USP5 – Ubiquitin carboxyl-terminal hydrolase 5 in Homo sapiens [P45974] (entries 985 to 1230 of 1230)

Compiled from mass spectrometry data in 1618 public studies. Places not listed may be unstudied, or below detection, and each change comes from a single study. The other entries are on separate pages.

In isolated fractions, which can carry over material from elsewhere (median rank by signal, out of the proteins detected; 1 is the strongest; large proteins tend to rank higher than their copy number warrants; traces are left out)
pancreatic ductal adenocarcinoma cells, secretome [rank 640 of 3100 (1 study)]
MIHA cells, extracellular vesicles [rank 490 of 1800 (1 study)]
plasma cells, cell surface [rank 680 of 3500 (1 study)]
Caco-2 cells, extracellular vesicles [rank 480 of 1700 (1 study)]
iPSC-derived cardiomyocytes, culture medium [rank 460 of 1500 (1 study)]
colorectal cancer cell lines, culture medium [rank 760 of 4100 (1 study)]
brain microvascular endothelial cells, extracellular vesicles [rank 560 of 2200 (2 studies, 340 to 780)]
PANC-1 cells, culture medium [rank 640 of 2800 (1 study)]
AC16 cells, extracellular vesicles [rank 540 of 2000 (1 study)]
nasal epithelial cells, mucus [rank 750 of 4000 (1 study)]
PC-3 cells, extracellular vesicles [rank 730 of 3600 (1 study)]
kidney organoids, cellular fraction [rank 790 of 4100 (1 study)]
MDA-MB-468 cells, culture medium [rank 620 of 2400 (1 study)]
THP-1 cells, culture medium [rank 550 of 2000 (1 study)]
substantia nigra, neuromelanin granules [rank 530 of 1800 (1 study)]
Caco-2 cells, culture medium [rank 580 of 2200 (1 study)]
BxPC-3 cells, culture medium [rank 640 of 2600 (1 study)]
16HBE14o- cells, microvesicles [rank 780 of 3800 (1 study)]
pancreatic stellate cells, culture medium [rank 590 of 2100 (1 study)]
HS-5 cells, culture medium [rank 560 of 1900 (1 study)]
U937 cells, culture medium [rank 590 of 2100 (1 study)]
BEAS-2B cells, cytoplasm [rank 800 of 3800 (1 study)]
breast adipose tissue, extracellular vesicles [rank 620 of 2300 (1 study)]
Expi293F cells, extracellular vesicles [rank 700 of 2900 (1 study)]
LoVo cells, extracellular vesicles [rank 580 of 2000 (1 study)]
dental pulp stem cells, culture medium [rank 630 of 2300 (1 study)]
SW480 cells, extracellular vesicles [rank 590 of 2000 (1 study)]
KE-37 cells, centrosomes [rank 730 of 3000 (1 study)]
iPSC-derived astrocytes, culture medium [rank 750 of 3100 (1 study)]
bronchial epithelial cells, mucus [rank 850 of 4000 (1 study)]
vascular smooth muscle cells, extracellular vesicles [rank 860 of 3900 (1 study)]
HCT116 cells, nucleus [rank 890 of 4100 (2 studies, 870 to 920)]
HT-29 cells, extracellular vesicles [rank 680 of 2300 (1 study)]
metastatic melanoma tissue, extracellular vesicles [rank 1100 of 6000 (1 study)]
NBL-S cells, plasma membrane [rank 1000 of 4800 (1 study)]
HCT116 cells, culture medium [rank 700 of 2400 (1 study)]
HEK293T cells, microsomes [rank 1200 of 6400 (1 study)]
T128 cells, cell surface [rank 780 of 2800 (1 study)]
NCI-H358 cells in decellularized lung scaffold, extracellular matrix extract (Homo sapiens with Rattus norvegicus) [rank 850 of 3000 (1 study)]
fibroblasts, organelles (Homo sapiens with Murine respirovirus) [rank 1300 of 6700 (1 study)]
amniotic fluid, extracellular vesicles [rank 1000 of 4100 (2 studies, 790 to 1200)]
fibroblasts, nucleus (Homo sapiens with Murine respirovirus) [rank 1300 of 6600 (1 study)]
fibroblasts, nucleus [rank 1300 of 6600 (1 study)]
U2OS cells, mitochondria-enriched membranes [rank 1000 of 3900 (1 study)]
fibroblasts, organelles [rank 1400 of 6700 (1 study)]
SW480 cells, culture medium [rank 1300 of 5100 (1 study)]
MDA-MB-231 cells, nucleus [rank 1200 of 4600 (1 study)]
IMR-90 cells, soluble fraction [rank 1500 of 7100 (1 study)]
NLF cells, plasma membrane [rank 1200 of 4300 (1 study)]
16HBE14o- cells, microvesicles (Homo sapiens with Mycobacteroides abscessus) [rank 1300 of 4500 (1 study)]
IMR-90 cells, insoluble fraction [rank 1700 of 7300 (1 study)]
NGP cells, plasma membrane [rank 1600 of 5500 (1 study)]

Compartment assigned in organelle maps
cytosol [U2OS cells, NCI-H2009 cells, Flp-In 293 cells, HFFF2 cells, HEK293 cells, SGBS preadipocytes, THP-1 cells, iNeurons, HaCaT cells, iPSC-CMs, CFBE41o- cells, A549 cells]
cytoplasm [MRC-5 cells, fibroblasts, liver, HCT116 cells]

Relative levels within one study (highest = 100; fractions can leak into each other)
HCC1419 cells 100, BT-20 cells 91, HCC38 cells 63, MCF7 cells 62, down to T47D cells 43
cortical neurons 100, neural progenitor cells 82, induced pluripotent stem cells 47
RKO cells 100, HT-29 cells 77, induced pluripotent stem cells 50
PL-21 cells 100, SET-2 cells 82, UT-7 cells 81, MM1 cells 73, down to Mono-Mac-6 cells 32
TT cells 100, COR-L24 cells 63, KYSE-270 cells 38, SU.86.86 cells 33
2102Ep cells 100, foreskin fibroblasts 52, embryonic stem cells 45
fractions of trophectoderm stem cells: extracellular vesicles 100, whole 68, nanovesicles 29
CAL-33 cells 100, SK-N-AS cells 100, HEK293T cells 50, Jurkat cells 44
U2OS cells 100, RPE1 cells 89, HCT116 cells 85, HEK293T cells 55
NCI-H2030 cells 100, LPS141 cells 93, MCF7 cells 81, A431 cells 57, down to Jurkat cells 33
HPAC cells 100, SW1990 cells 70, MIA PaCa-2 cells 64, PANC-1 cells 63, down to AsPC-1 cells 41
NCI-H23 cells culture medium 100, NCI-H1975 cells culture medium 42, NCI-H1437 cells culture medium 42
PANC-1 and stellate cell co-culture 100, PANC-1 cells 89, pancreatic stellate cells 35
CaOV3 cells 100, KURAMOCHI cells 48, NIH:OVCAR-3 cells 43, IGROV1 cells 41, down to SK-OV-3 cells 25
red blood cells 100, reticulocytes 58, bone marrow reticulocytes 41
fractions of neural stem cells: cytosol 100, whole 90, nucleus 21
fractions of HEK293T cells: whole 100, microsomes 86, REEP5-positive ER membrane vesicles 57
fractions of aorta: anion exchange early peak 100, anion exchange late peak 64, whole extract 31
fractions of aorta: anion exchange late peak 100, whole extract 61, heparin cation exchange peak 29
fractions of MDA-MB-231 cells: motile vesicles 100, blebbisomes 95, small extracellular vesicles 85, large extracellular vesicles 49

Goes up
PeS-9 (4 µM, 48 h) vs DMSO vehicle — human 22Rv1 prostate cancer cells — 1.5x (n=3)
22Rv1 prostate cancer cells vs benign RWPE-1 cells, both in MEM — human 22Rv1 prostate cancer cells vs human RWPE-1 benign prostate epithelial cells — 2.1x (n=3)
SARS-CoV-2 infection (24 h) vs mock — human Calu-3 cells — 1.5x (n=3)
day 43 vs day 0 of differentiation — human cerebral organoids derived from stem cells — 1.3x (n=4)
day 70 vs day 0 of differentiation — human cerebral organoids derived from stem cells — 1.4x (n=4)
day 120 vs day 0 of differentiation — human cerebral organoids derived from stem cells — 1.4x (n=4)
0.1% blood spike-in vs no blood — cerebrospinal fluid from human donors — 21x (n=4)
1% blood spike-in vs no blood — cerebrospinal fluid from human donors — 140x (n=4)
HNF4A DNA-binding domain deletion vs wild type, at day 16 — immature hepatocytes (day 16 of differentiation) derived from human embryonic stem cells — 1.7x (n=4)
PSTK knockout vs wild type — human HT-1080 cells — 1.5x (n=5)
day 7 vs day 0 of differentiation — human imBMEP-A immortalized bone marrow erythroid progenitor cells — 1.9x (n=8)
Ngn2-induced neurons (18 days) vs hiPSCs — human hiPSC-derived Ngn2-induced neurons vs human hiPSCs — 1.6x (n=2)
day 2 vs day 0 of neuronal differentiation — H9 human embryonic stem cells differentiating into induced neurons by NGN2 induction — 1.4x (n=2)
day 4 vs day 0 of neuronal differentiation — H9 human embryonic stem cells differentiating into induced neurons by NGN2 induction — 1.6x (n=2)
day 6 vs day 0 of neuronal differentiation — H9 human embryonic stem cells differentiating into induced neurons by NGN2 induction — 1.8x (n=2)
day 8 vs day 0 of neuronal differentiation — H9 human embryonic stem cells differentiating into induced neurons by NGN2 induction — 1.7x (n=2); this study has 2 more such comparisons
9 days of differentiation vs undifferentiated iPSCs — human iPSC-derived NGN2-induced glial-free excitatory neurons (igNeurons) differentiated from iPSCs — 1.5x (n=3)
day 7 of neuronal induction vs undifferentiated iPSCs — human iPSC-derived cells carrying doxycycline-inducible NGN2, cultured feeder-free — 2.3x (n=3)
day 14 of neuronal induction vs undifferentiated iPSCs — human iPSC-derived cells carrying doxycycline-inducible NGN2, cultured feeder-free — 2.1x (n=3)
day 60 vs day 5 of maturation, cTnC D65A mutant — human iPSC-derived cardiomyocytes — 2x (n=3)
day 14 of neuronal differentiation vs undifferentiated iPSCs — human KOLF2.1J iPSCs differentiated into neurons in culture — 1.6x (n=5)
day 21 of neuronal differentiation vs undifferentiated iPSCs — human KOLF2.1J iPSCs differentiated into neurons in culture — 1.7x (n=5)
day 28 of neuronal differentiation vs undifferentiated iPSCs — human KOLF2.1J iPSCs differentiated into neurons in culture — 1.8x (n=5)
day 3 vs day 0 of doxycycline-induced NGN3 differentiation — human NGN3-inducible iPSC-derived neurons (NGN3m line) differentiated in culture — 1.6x (n=3)
ATP6V1E1 knockdown vs non-targeting control — lysosomes isolated by Lyso-IP from human K562 CRISPRi cells (total lysosomal extract) — 1.6x (n=3)
differentiation day 3 (72 h) vs proliferating myoblasts (day -1) — immortalized human KM155C25 skeletal muscle satellite cells — 1.3x (n=3)
differentiation day 4 (96 h) vs proliferating myoblasts (day -1) — immortalized human KM155C25 skeletal muscle satellite cells — 1.5x (n=3)
bicalutamide-resistant vs parental — human LNCaP prostate cancer cells grown in 2D culture — 1.9x (n=3)
apalutamide-resistant vs parental — human LNCaP prostate cancer cells grown in 2D culture — 1.8x (n=3)
bicalutamide-resistant vs parental — human LNCaP prostate cancer cells grown as 3D organoids in matrix — 1.7x (n=4)
apalutamide-resistant vs parental — human LNCaP prostate cancer cells grown as 3D organoids in matrix — 1.6x (n=4)
day 15 of differentiation vs day 0, wild type — human LUHMES cells differentiated towards neurons in culture — 1.8x (n=3)
tamoxifen-resistant (TAMR) vs parental, both serum-starved and unstimulated — human MCF7 breast cancer cells — 2.2x (n=3)
tamoxifen-resistant (TAMR) cells with 4-hydroxytamoxifen vs parental cells in normal medium — human MCF7 breast cancer cells — 1.9x (n=3)
neural progenitor cells vs pluripotent stem cells — neural progenitor cells differentiated from human induced pluripotent stem cells vs human induced pluripotent stem cells — 1.7x (n=6)
day 21 neural stem cells vs day 0 iPSCs — 3D neural stem cell spheroids derived from human SBAD2 iPSCs by neural induction vs human SBAD2 induced pluripotent stem cells — 1.7x (n=5)
acinar cell carcinoma vs normal — formalin-fixed paraffin-embedded pancreas tissue from people — 1.6x (n=9)
pancreatoblastoma vs normal — formalin-fixed paraffin-embedded pancreas tissue from people — 1.9x (n=9)
5 uM brequinar (7 days) vs DMSO — human PaTu-8902 pancreatic cancer cells — 1.5x (n=3)
erythrocytes vs circulating reticulocytes — human erythrocytes isolated from peripheral blood vs human circulating reticulocytes isolated from peripheral blood — 1.7x (n=4)
day 8 vs day 0 of neuronal induction, 2D culture — human ReNcell neural stem cells differentiated into neurons — 1.5x (n=2)
day 18 vs day 0 of neuronal induction, 2D culture — human ReNcell neural stem cells differentiated into neurons — 1.5x (n=2)
synovial sarcoma vs undifferentiated pleomorphic sarcoma — formalin-fixed paraffin-embedded soft tissue sarcoma tumours from patients — 1.7x (n=8)
periprosthetic joint infection vs non-infectious arthroplasty failure — sonicate fluid from arthroplasty components removed at revision surgery from people — 1.6x (n=24)
olaparib vs DMSO, both ARH3 knockout with 90 min H2O2 — chromatin fraction of human U2OS ARH3 knockout cells — 2.7x (n=4)

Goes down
EBV infection (14 days) vs uninfected — primary B cells isolated from human peripheral blood and cultured — 1.3x (n=3)
ARDS vs healthy control — sorted CD14++CD16- classical blood monocytes of adults — 1.8x (n=4)
adipogenic differentiation (14 days) vs undifferentiated — human bone marrow-derived mesenchymal stromal cells expanded in culture — 2.4x (n=5)
c9+FTLD-TDP vs healthy control — brain tissue from human donors — 2x (n=10)
MRPS31 knockout vs wild type — human HEK293 cells — 1.6x (n=4)
MG132 (from 2 h after infection) vs no MG132, in vaccinia virus infection at 12 h — human HFFF-TERT fibroblasts — 1.4x (n=3)
aneurysm tissue without thrombus vs control aorta — infrarenal abdominal aorta tissue from human adults — 1.5x (n=5)
day 4 of differentiation vs day 0 iPSCs — human Ff-I01 iPSCs differentiated into hepatocyte-like cells in 2D culture — 1.6x (n=2)
day 7 of differentiation vs day 0 iPSCs — human Ff-I01 iPSCs differentiated into hepatocyte-like cells in 2D culture — 2.2x (n=3)
day 9 of differentiation vs day 0 iPSCs — human Ff-I01 iPSCs differentiated into hepatocyte-like cells in 2D culture — 1.8x (n=3)
day 11 of differentiation vs day 0 iPSCs — human Ff-I01 iPSCs differentiated into hepatocyte-like cells in 2D culture — 2.3x (n=3); this study has 3 more such comparisons
long-term estrogen-deprived (LTED) vs parental, both serum-starved and unstimulated — human MCF7 breast cancer cells — 1.6x (n=3)
long-term estrogen-deprived (LTED) cells in their own estrogen-free medium vs parental cells in normal medium — human MCF7 breast cancer cells — 1.6x (n=3)
long-term estrogen deprivation vs parental regular medium — human MCF7 breast cancer cells — 1.6x (n=3)
wild-type COX4I1 cDNA vs empty vector — mitochondria isolated from COX4I1-knockout human MOLM-13 leukemia cells — 1.4x (n=3)
oxaliplatin vs untreated, both with scramble siRNA — human SW620 colorectal cancer cells — 2.2x (n=3)
chronic vs acute stimulation at day 8 — in vitro stimulated primary human T cells — 1.6x (n=3)
TNF plus cycloheximide (4 h) vs before treatment — culture supernatant of human THP-1 cells — 2.3x (n=4)
TNF plus cycloheximide (24 h) vs before treatment — culture supernatant of human THP-1 cells — 2.8x (n=4)
squamous cell carcinoma vs basal cell carcinoma — tumour interstitial fluid from human skin tumour biopsies — 1.6x (n=7)

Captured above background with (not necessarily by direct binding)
p62 pull-down vs IgG control, untreated cells — anti-p62 immunoprecipitates from human A549 cells vs IgG control immunoprecipitates from human A549 cells — 11x (n=4)
HA-Ub-PA probe pull-down vs no-probe control — anti-HA pull-downs of lysate from human BT549 breast cancer cells — 230x (n=2)
HA-Ub-VME probe pull-down vs no-probe control — anti-HA pull-downs of lysate from human BT549 breast cancer cells — 230x (n=2)
V5-CT45 pull-down vs V5 alone — anti-V5 pull-downs from human COV318 ovarian cancer cells — quantified only in COV318 V5-CT45 (n=3)
TurboID-KCNK3 pull-down vs YFP or empty-vector control — streptavidin pull-downs of biotinylated proteins from human cells expressing TurboID constructs — 3.9x (n=4)
BioID2-CRBN pull-down vs control — streptavidin pull-downs of biotinylated proteins from cultured human epithelial cells expressing BioID2 constructs — 4.7x (n=5)
RAF1 catalytic domain-TurboID vs GFP-TurboID, both in full medium — streptavidin pull-downs of biotinylated proteins from human cells with doxycycline-inducible TurboID fusions — 2x (n=3)
TurboID-PARP7 pull-down vs parental cells without TurboID — streptavidin pull-downs of biotinylated proteins from human HAP1 cells — quantified only in TurboID-PARP7 (n=3)
EdU-biotin nascent DNA pull-down vs no biotin-azide control — nascent DNA iPOND pull-downs from human HCT116 cells — 4.7x (n=3)
NEDD8 bait vs empty beads — affinity enrichments from human HEK293 cell extracts — 980x (n=3)
pS65-NEDD8 bait vs empty beads — affinity enrichments from human HEK293 cell extracts — 690x (n=3)
non-hydrolyzable pS65-NEDD8 bait vs empty beads — affinity enrichments from human HEK293 cell extracts — 150x (n=3)
ubiquitin bait vs empty beads — affinity enrichments from human HEK293 cell extracts — 6400x (n=3); this study has 2 more such comparisons
HA-miniTurboID-DPP9 S730A pull-down vs cells without bait, both with thapsigargin — streptavidin pull-downs of biotinylated proteins from human HEK293 DPP9 knockout Flp-In T-REx cells — 7.9x (n=2)
mature ISG15 bait vs eDHFR bait, both with interferon-α for 24 h — anti-FLAG Virotrap particle pull-downs from human HEK293T cells — 2.2x (n=4)
ubiquitin pull-down vs empty beads — Strep-Tactin pull-downs from human HEK293T cell lysate — 5600x (n=3)
Strep-tagged ubiquitin pull-down vs empty beads — Strep-Tactin pull-downs from human HEK293T whole cell extract — 900x (n=3)
ARL6IP1-FAM134B heterodimer (V1-ARL6IP1/V2-FAM134B) pull-down vs Venus control — GFP-Trap pull-downs from human HEK293T cells transiently expressing split-Venus constructs — 2.5x (n=3)
BirA-TRIM2 wild type vs BirA alone, both with proteasome inhibitor — streptavidin pull-downs of biotinylated AviTag-ubiquitin from human HEK293T cells co-expressing HA-BirA fusions — 2.1x (n=4)
BirA-TRIM2 wild type vs BirA alone, no proteasome inhibitor — streptavidin pull-downs of biotinylated AviTag-ubiquitin from human HEK293T cells co-expressing HA-BirA fusions — 2.1x (n=2)
Flag-p62 pull-down vs empty vector pull-down — anti-Flag pull-downs from human HEK293T cells — 17x (n=3)
HA-SDE2UBL-PA probe pull-down vs no-probe control — anti-HA pull-downs from human HEK293T cell lysate — 140x (n=3)
ERα BAR vs no-primary-antibody control — BAR pull-downs from human MCF7 cells — 3.1x (n=3)
anti-ER pull-down vs rabbit IgG, both DMSO-treated — RIME pull-downs from human MCF7 cells — 3.7x (n=4)
V5-CT45 pull-down vs V5 alone — anti-V5 pull-downs from human OVCAR5 ovarian cancer cells — quantified only in OVCAR5 V5-CT45 (n=3)
endocytosed biotinylated capture vs control capture, hypoxia — streptavidin pull-downs from patient-derived glioblastoma culture U3047MG — 4.4x (n=3)
NEDD8 bait vs empty beads — affinity enrichments from human SH-SY5Y cell extracts — 570x (n=3)
pS65-NEDD8 bait vs empty beads — affinity enrichments from human SH-SY5Y cell extracts — 450x (n=3)
non-hydrolyzable pS65-NEDD8 bait vs empty beads — affinity enrichments from human SH-SY5Y cell extracts — 69x (n=3)
ubiquitin bait vs empty beads — affinity enrichments from human SH-SY5Y cell extracts — 3400x (n=3); this study has 2 more such comparisons
HA-Ub-PA probe pull-down vs no-probe control — anti-HA pull-downs from human SH-SY5Y neuroblastoma cell lysates — 270x (n=2)
HA-Ub-PA probe pull-down vs no-probe control — anti-HA pull-downs from human SH-SY5Y neuroblastoma cell lysates — 190x (n=2)
RNF4-TULIP2 pull-down vs RNF4-TULIP2-ΔGG pull-down — Ni-NTA pull-downs of RNF4-TULIP2 constructs from human U2OS cells — 130x (n=2)
YFP-PML pull-down vs wild-type control pull-down, both untreated — anti-GFP nanobody pull-downs from nuclear extracts of human U2OS cells — quantified only in YFP-PML untreated (n=4)
GFP-FAM134B pull-down vs GFP alone — anti-GFP pull-downs from human U2OS cells — 2.3x (n=3)
TurboID-TAp53β pull-down vs TurboID alone — streptavidin pull-downs from human U2OS Flp-In T-REx cells expressing TurboID fusions, induced with tetracycline for 24 h — 7.3x (n=3)
TurboID-TAp53γ pull-down vs TurboID alone — streptavidin pull-downs from human U2OS Flp-In T-REx cells expressing TurboID fusions, induced with tetracycline for 24 h — 3.1x (n=3)
TurboID-Δ133p53α pull-down vs TurboID alone — streptavidin pull-downs from human U2OS Flp-In T-REx cells expressing TurboID fusions, induced with tetracycline for 24 h — 3x (n=3)
TurboID-Δ40p53α pull-down vs TurboID alone — streptavidin pull-downs from human U2OS Flp-In T-REx cells expressing TurboID fusions, induced with tetracycline for 24 h — 5.4x (n=3)
AR pull-down vs normal rabbit serum control pull-down, both with DHT for 2 h — RIME chromatin pull-downs from human VCaP cells — 14x (n=3)

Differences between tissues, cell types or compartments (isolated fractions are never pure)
embryonal carcinoma cells vs foreskin fibroblasts — Homo sapiens — 2.1x higher (n=3)
anion exchange late peak vs protein extract — guanidine-HCl extracts of thoracic aortic aneurysm tissue from patients — 2x higher (n=3)
anion exchange early peak vs protein extract — guanidine-HCl extracts of thoracic aortic aneurysm tissue from patients — 3.1x higher (n=3)
anion exchange late peak vs early peak — guanidine-HCl extracts of thoracic aortic aneurysm tissue from patients — 1.7x lower (n=3)
heparin cation exchange peak vs protein extract — guanidine-HCl extracts of thoracic aortic aneurysm tissue from patients — 2.2x lower (n=4)
density fraction 4 (endo-lysosomal-enriched EVs) vs fraction 1 (plasma membrane-enriched EVs) — extracellular vesicles isolated by density gradient from postmortem brain tissue of individuals with Alzheimer's disease — 3.4x higher (n=8)
density fraction 8 vs fraction 1 — extracellular vesicles isolated by density gradient from postmortem brain tissue of individuals with Alzheimer's disease — 5.5x higher (n=5)
nucleus vs cytosol, resting cells — Homo sapiens CD4+ T cells — 4.2x lower (n=3)
membrane/organelle fraction vs cytosol, resting cells — Homo sapiens CD4+ T cells — 3.3x lower (n=3)
isolated cerebral vessels vs bulk cortical tissue — cortical brain tissue of healthy adult humans — 2.3x lower (n=4)
nucleus vs cytoplasm in mock-infected cells — Homo sapiens cultured cells — 23x lower (n=4)
fibroblasts vs embryonic stem cells — Homo sapiens — 1.6x lower (n=3)
fibroblasts vs iPSCs — Homo sapiens — 1.4x higher (n=3)
foreskin fibroblasts vs HS980 embryonic stem cells — Homo sapiens — 1.4x higher (n=3)
nuclear vs cytoplasmic fraction, mock-infected — Homo sapiens foreskin fibroblasts — 6.5x lower (n=3)
nuclear fraction vs cytoplasmic fraction — Homo sapiens HEK293F cells — 4.9x lower (n=4)
microsomes vs cell lysate — human HEK293T cells expressing cleavable epitope-tagged SEC61b — 1.6x lower (n=3)
HT-29 cells vs iPSCs — Homo sapiens — 1.5x higher (n=3)
HUVECs vs iPSCs — Homo sapiens — 1.8x higher (n=3)
hiPS cells vs HEK293 cells, both carrying inducible KRAB-dCas9 — Homo sapiens — 1.5x higher (n=3)
KURAMOCHI vs CAOV3 cells — Homo sapiens — 2.1x lower (n=6)
extracellular vesicle fraction vs soluble factor fraction — serum-free conditioned medium of human MRC5 lung fibroblasts — 3.2x lower (n=5)
nucleus vs whole cell input — human neural stem cells — 3.6x lower (n=4)
nucleus vs cytosol — human neural stem cells — 4.4x lower (n=4)
red blood cells vs dermal interstitial fluid — Homo sapiens — 3.9x higher (n=5)
RKO cells vs iPSCs — Homo sapiens — 2x higher (n=3)
skull vs pelvis — Homo sapiens — 1.6x higher (n=15)
small extracellular vesicles vs cell lysate — human SW480 colorectal cancer cells — 2.9x lower (n=3)
large extracellular vesicles vs cell lysate — human SW480 colorectal cancer cells — 2.4x lower (n=3)
small extracellular vesicles vs cell lysate — human SW620 colorectal cancer cells — 2.7x lower (n=3)
large extracellular vesicles vs cell lysate — human SW620 colorectal cancer cells — 2.4x lower (n=3)
extracellular vesicles vs whole cell lysate — Homo sapiens trophectoderm stem cells — 1.5x higher (n=6)

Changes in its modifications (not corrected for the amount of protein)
K163 ubiquitylation (GlyGly on lysine) (P45974): atrial fibrillation vs sinus rhythm — left atrial appendage tissue of patients undergoing cardiac valve surgery — 2.2x lower (n=3)
K468 acetylation (P45974): HDAC3 knockout with catalytically inactive HDAC3 vs wild type — human HAP1 cells — 1.5x lower (n=3)
K476 acetylation (P45974): HDAC3 knockout with catalytically inactive HDAC3 vs wild type — human HAP1 cells — 1.7x lower (n=3)
K743 acetylation (P45974): HDAC3 knockout with catalytically inactive HDAC3 vs wild type — human HAP1 cells — 1.5x lower (n=3)
K836 acetylation (P45974): HDAC3 knockout with catalytically inactive HDAC3 vs wild type — human HAP1 cells — 1.5x lower (n=3)
K842 acetylation (P45974): HDAC3 knockout with catalytically inactive HDAC3 vs wild type — human HAP1 cells — 1.6x lower (n=3)
S590 phosphorylation (P45974): 10% serum (10 min) vs untreated — human DLD-1 cells — 1.7x lower (n=4)
S779 phosphorylation (P45974): okadaic acid vs untreated — human retinal pigment epithelial cells — 2.5x higher (n=3)
S779 phosphorylation (P45974): DYRK1B-SFB overexpression (doxycycline, 36 h) vs DYRK1B control line — human RPE1 epithelial cells — 1.5x higher (n=2)
S779 phosphorylation (P45974): ionizing irradiation vs untreated, RNA-Bee lysis — human U2OS osteosarcoma cells — 2.4x higher (n=3)
S783 phosphorylation (P45974): 10% serum (10 min) vs untreated — human cardiac myocytes (HCM) in culture — 2.5x higher (n=4)
S783 phosphorylation (P45974): 10% serum (10 min) vs untreated — human DLD-1 cells — 2x higher (n=4)
S783 phosphorylation (P45974): 10% serum (10 min) vs untreated — human HaCaT cells — 1.9x higher (n=4)
S783 phosphorylation (P45974): activation for 6 h vs unstimulated — human Jurkat T cells — 1.6x lower (n=3)
S783 phosphorylation (P45974): cisplatin for 24 h vs untreated, V5 control cells — human OVCAR5 ovarian cancer cells — 2.3x lower (n=4)
S783 phosphorylation (P45974): cisplatin for 24 h vs untreated, V5-CT45 cells — human OVCAR5 ovarian cancer cells — 3.3x lower (n=4)
S783 phosphorylation (P45974): okadaic acid vs untreated — human retinal pigment epithelial cells — 4x higher (n=3)
S783 phosphorylation (P45974): SCF (8 min) vs untreated — human skin-derived mast cells cultured from skin — 1.9x higher (n=3)
S783 phosphorylation (P45974): SCF (8 min) vs untreated — human skin-derived mast cells cultured from foreskin tissue — 1.9x higher (n=3)
S783 phosphorylation (P45974): LB-100 (4 µM, 12 h) vs untreated — human SW-480 colorectal adenocarcinoma cells — 1.8x higher (n=4)
S783 and/or S785 and/or S787 phosphorylation (P45974): 2 µM rosiglitazone vs solvent control — differentiated human SGBS adipocytes at day 12 — quantified only in rosiglitazone (n=4)
S785 phosphorylation (P45974): 10% serum (10 min) vs untreated — human DLD-1 cells — 50x lower (n=4)
S785 phosphorylation (P45974): USP7 inhibitor (4 h) vs untreated — human retinal pigment epithelial cells — 1.3x higher (n=2)
S785 phosphorylation (P45974): okadaic acid vs untreated — human retinal pigment epithelial cells — 5.3x higher (n=3)
S787 phosphorylation (P45974): okadaic acid vs untreated — human retinal pigment epithelial cells — 2.8x higher (n=3)
T623 phosphorylation (P45974): 30 min anti-IgM stimulation vs unstimulated, both with DMSO solvent — human BL-2 Burkitt lymphoma cells — 1.6x higher (n=2)
T623 phosphorylation (P45974): 10% serum (10 min) vs untreated — human cardiac myocytes (HCM) in culture — 4.3x higher (n=4)
T623 phosphorylation (P45974): 10% serum (10 min) vs untreated — human DLD-1 cells — 3x higher (n=4)
T623 phosphorylation (P45974): MRTX1257 (24 h) vs DMSO — human MIA PaCa-2 pancreatic cancer cells — 2.2x higher (n=4)
T623 phosphorylation (P45974): USP7 inhibitor (2 h) vs untreated — human retinal pigment epithelial cells — 2x higher (n=3)
T623 phosphorylation (P45974): USP7 inhibitor (4 h) vs untreated — human retinal pigment epithelial cells — 2.1x higher (n=2)
T623 phosphorylation (P45974): okadaic acid vs untreated — human retinal pigment epithelial cells — 1.4x higher (n=3)
T623 phosphorylation (P45974): SCF (30 min) vs untreated — human skin-derived mast cells cultured from skin — 2.8x higher (n=3)
T623 phosphorylation (P45974): SCF (30 min) vs untreated — human skin-derived mast cells cultured from foreskin tissue — 2.8x higher (n=3)
T623 phosphorylation (P45974): 8 days vs 0 min of differentiation — human pluripotent stem cells differentiating into cerebral organoids — 2.2x higher (n=4)